## 5574604 (Uncharacterized protein), Aedes aegypti

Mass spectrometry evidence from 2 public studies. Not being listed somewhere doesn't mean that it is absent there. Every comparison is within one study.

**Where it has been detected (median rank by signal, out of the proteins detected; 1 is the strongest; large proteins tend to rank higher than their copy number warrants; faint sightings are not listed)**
- midgut | #180 of 2900 (1 study)
- testis (Aedes aegypti with Wolbachia pipientis) | #680 of 2400 (1 study)

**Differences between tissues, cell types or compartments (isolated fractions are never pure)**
- early embryo vs testis [Aedes aegypti]: quantified only in testis (n=3)